Macaca mulatta LRPAP1 (LDL receptor related protein associated protein 1)

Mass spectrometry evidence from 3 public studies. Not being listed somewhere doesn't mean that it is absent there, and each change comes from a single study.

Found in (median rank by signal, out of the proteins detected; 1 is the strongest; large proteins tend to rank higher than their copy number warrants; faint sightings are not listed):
  seminal plasma | rank 880 of 1600 (1 study)
  skin of back | rank 1800 of 5300 (1 study)
  pituitary gland | rank 2100 of 7200 (1 study)
  adrenal gland | rank 2200 of 7100 (1 study)
  fallopian tube | rank 2200 of 6400 (1 study)
  kidney | rank 2100 of 5900 (1 study)
  ovary | rank 2000 of 4400 (1 study)
  liver | rank 2200 of 4900 (1 study)
  aortic arch | rank 2800 of 4800 (1 study)
  thyroid gland | rank 2900 of 5000 (1 study)
  cecum | rank 3400 of 6500 (1 study)
  uterus | rank 3000 of 4800 (1 study)
  lung | rank 3500 of 6200 (1 study)
  supramarginal gyrus | rank 4000 of 6200 (1 study)
  stomach | rank 4300 of 6600 (1 study)

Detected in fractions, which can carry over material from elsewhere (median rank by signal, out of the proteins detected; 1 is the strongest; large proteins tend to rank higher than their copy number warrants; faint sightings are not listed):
  prefrontal cortex, heat-stable fraction | rank 290 of 1200 (1 study)